# LOC100502231, Plasma membrane ATPase, Zea mays

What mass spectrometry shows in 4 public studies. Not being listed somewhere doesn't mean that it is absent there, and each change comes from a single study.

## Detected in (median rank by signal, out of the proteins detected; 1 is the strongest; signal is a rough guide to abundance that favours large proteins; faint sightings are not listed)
root [no. 400 of 1000 (3 studies, 300 to 570)]
leaf [no. 560 of 1400 (2 studies, 530 to 590)]

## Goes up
leaves of popcorn maize seedlings of the osmotic-sensitive inbred line 1877-3; PEG osmotic stress vs control in sensitive line: 1.9-fold (n=3)

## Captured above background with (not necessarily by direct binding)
streptavidin pull-downs from shoot apices of maize plants treated with biotin vs streptavidin pull-downs from shoot apices of maize non-transgenic plants treated with biotin; FEA3-TurboID pull-down vs non-transgenic pull-down: 2.4-fold (n=3)
streptavidin pull-downs from shoot apices of maize plants treated with biotin vs streptavidin pull-downs from shoot apices of maize non-transgenic plants treated with biotin; BAM1D-TurboID pull-down vs non-transgenic pull-down: 8.9-fold (n=3)